# RNQ1 ([PIN+] prion protein RNQ1) in Saccharomyces cerevisiae

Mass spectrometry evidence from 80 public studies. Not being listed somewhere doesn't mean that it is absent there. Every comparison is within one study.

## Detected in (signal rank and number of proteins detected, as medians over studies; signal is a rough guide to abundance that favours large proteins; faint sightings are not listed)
  colonies  no. 510 of 2500 (1 study)
  meiotic cells  no. 780 of 2600 (1 study)
  cultured cells  no. 940 of 3200 (71 studies, middle half 760 to 1200)

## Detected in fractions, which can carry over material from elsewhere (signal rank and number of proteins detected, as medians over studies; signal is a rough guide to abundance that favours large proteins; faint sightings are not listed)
  cultured cells, ER membranes, Rtn1 immunoisolation  no. 200 of 2300 (1 study)
  cultured cells, 24,000 g pellet  no. 280 of 3400 (1 study)
  cultured cells, 1,000 g pellet  no. 340 of 3900 (1 study)
  cultured cells, 78,000 g pellet  no. 290 of 2800 (1 study)
  cultured cells, 3,000 g pellet  no. 360 of 3900 (1 study)
  cultured cells, 12,000 g pellet  no. 360 of 3600 (1 study)
  cultured cells, ER membranes, Elo3 immunoisolation  no. 280 of 2100 (1 study)
  cultured cells, 6,000 g pellet  no. 460 of 4000 (1 study)
  cultured cells, carbonate-washed membranes  no. 400 of 2900 (1 study)
  cultured cells, vacuolar membrane  no. 420 of 2600 (1 study)
  cultured cells, mitochondria  no. 600 of 3500 (2 studies, 480 to 720)
  cultured cells, vacuoles  no. 490 of 2100 (1 study)
  cultured cells, nucleus  no. 730 of 3300 (1 study)
  cultured cells, crude membranes  no. 1000 of 3500 (1 study)
  cultured cells, chromatin  no. 1300 of 4600 (1 study)

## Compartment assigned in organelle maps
  cytosol  yeast cells

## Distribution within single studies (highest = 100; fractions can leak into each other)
  fractions of cultured cells: carbonate-washed membranes 100, ER membranes, Rtn1 immunoisolation 46, crude membranes 39, whole 13
  fractions of cultured cells: 3,000 g pellet 100, 1,000 g pellet 99, 24,000 g pellet 76, 78,000 g pellet 66, down to cytosol 13

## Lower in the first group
  chromatin fraction of alpha-factor G1-arrested Saccharomyces cerevisiae cells; Zeocin vs untreated, in wild-type cells: 1.3× (n=3)
  clarified lysate of Saccharomyces cerevisiae BY4742 cells from log-phase culture; desiccated and rehydrated soluble fraction vs total lysate: 2.3× (n=3)

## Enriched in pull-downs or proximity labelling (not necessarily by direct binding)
  anti-GFP pull-downs of Get3-TEV-GFP from Saccharomyces cerevisiae cells; Get3 D57E pull-down vs Get3 D57E F190D I193D (client-binding-deficient) pull-down: quantified only in Get3 DE (n=3)
  anti-EWSR1 immunoprecipitates from Saccharomyces cerevisiae cells; EWS::FLI1-expressing cells vs empty plasmid cells, anti-EWSR1 pull-down: 2.5× (n=3)

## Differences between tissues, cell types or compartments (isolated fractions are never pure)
  Saccharomyces cerevisiae cells expressing Elo3 bait grown in SCD complete medium; Elo3-isolated ER membranes vs whole cell lysate: 11× higher (n=3)
  Saccharomyces cerevisiae cells expressing Rtn1 bait grown in SCD complete medium; Rtn1-isolated ER membranes vs whole cell lysate: 13× higher (n=3)